DOCK9 Dedicator of cytokinesis 9 in Macaca fascicularis

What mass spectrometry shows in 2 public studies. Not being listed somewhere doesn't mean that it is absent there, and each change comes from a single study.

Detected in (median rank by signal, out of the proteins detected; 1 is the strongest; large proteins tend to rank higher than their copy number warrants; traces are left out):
* cerebral cortex: rank 1700 of 5300 (1 study)
* spinal cord: rank 2800 of 5200 (1 study)

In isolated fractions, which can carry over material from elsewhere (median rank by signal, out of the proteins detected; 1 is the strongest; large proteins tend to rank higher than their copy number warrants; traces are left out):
* cerebral cortex, synaptosomes: rank 1800 of 7900 (1 study)